**LOC421792 (Rhodanese domain-containing protein) in Gallus gallus**

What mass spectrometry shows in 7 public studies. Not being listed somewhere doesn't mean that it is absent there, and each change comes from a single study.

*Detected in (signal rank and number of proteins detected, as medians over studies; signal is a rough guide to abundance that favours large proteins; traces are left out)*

brain [#2600 of 6300 (1 study)]
midbrain [#2800 of 5800 (1 study)]
DT40 cells [#3600 of 6100 (1 study)]
liver [#3300 of 5300 (1 study)]
bursa of Fabricius (Gallus gallus with Reticuloendotheliosis virus) [#3700 of 5600 (1 study)]

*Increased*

day 6 vs day 1 of chondrogenic culture [chondrogenic micromass cultures from chicken embryonic limb bud chondroprogenitor cells]: 1.5-fold (n=3)

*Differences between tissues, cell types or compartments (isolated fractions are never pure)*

migrasomes (trypsin) vs cell body [Gallus gallus embryo cells]: 1.9-fold higher (n=2)